== APZ42_014672 (Ubiquitin-conjugating enzyme E2-17 kDa), Daphnia magna ==

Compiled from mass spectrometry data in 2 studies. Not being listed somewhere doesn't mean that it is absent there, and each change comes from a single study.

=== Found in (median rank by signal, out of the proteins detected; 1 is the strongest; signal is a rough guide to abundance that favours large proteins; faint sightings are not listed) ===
* gut	#530 of 5000 (1 study)
* whole body	#1400 of 4400 (1 study)
* whole organism	#1400 of 2300 (1 study)